acad11 – Acyl-CoA dehydrogenase family member 11, Danio rerio [Q7ZVN9]

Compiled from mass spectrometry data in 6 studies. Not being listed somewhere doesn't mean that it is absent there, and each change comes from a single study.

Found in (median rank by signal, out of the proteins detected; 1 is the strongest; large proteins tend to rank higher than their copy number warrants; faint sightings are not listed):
- gut: #200 of 480 (1 study)
- gastrointestinal tract: #390 of 1700 (1 study)
- liver: #700 of 5200 (1 study)
- ventricle: #2200 of 5000 (1 study)
- larva: #2700 of 6000 (1 study)
- atrium: #2500 of 5300 (1 study)
- larval trunk: #3800 of 6800 (1 study)